**SCO2522 – Uncharacterized protein in Streptomyces coelicolor**

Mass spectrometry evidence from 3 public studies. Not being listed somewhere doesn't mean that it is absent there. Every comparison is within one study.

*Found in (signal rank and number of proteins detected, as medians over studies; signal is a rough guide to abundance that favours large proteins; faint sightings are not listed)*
cultured cells: rank 620 of 2000 (3 studies, 220 to 1100)

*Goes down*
strain 2H1A vs wild type, in Streptomyces coelicolor colonies grown on SFM agar: 1.7-fold (n=3)
strain 2H1I vs wild type, in Streptomyces coelicolor colonies grown on SFM agar: 6-fold (n=3)
strain 8H1B vs wild type, in Streptomyces coelicolor colonies grown on SFM agar: 1.6-fold (n=3)
strain 9H1A vs wild type, in Streptomyces coelicolor colonies grown on SFM agar: 6.2-fold (n=3)
strain 9H1B vs wild type, in Streptomyces coelicolor colonies grown on SFM agar: 1.9-fold (n=3)